Oryza sativa Os01g0938200 – Os01g0938200 protein [A0A8J8XEJ0]

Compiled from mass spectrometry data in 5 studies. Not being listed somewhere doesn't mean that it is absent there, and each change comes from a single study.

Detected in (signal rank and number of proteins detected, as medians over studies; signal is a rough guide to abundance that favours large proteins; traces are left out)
- seedling; #2200 of 4200 (1 study)
- leaf; #3100 of 7500 (3 studies, 2500 to 3900)
- shoot (Oryza sativa with Rhizoctonia solani); #2800 of 4300 (1 study)
- shoot; #2800 of 4300 (1 study)
- seed; #4100 of 6000 (1 study)

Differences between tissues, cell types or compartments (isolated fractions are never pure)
- Oryza sativa | seed vs leaf | 1.9× lower (n=3)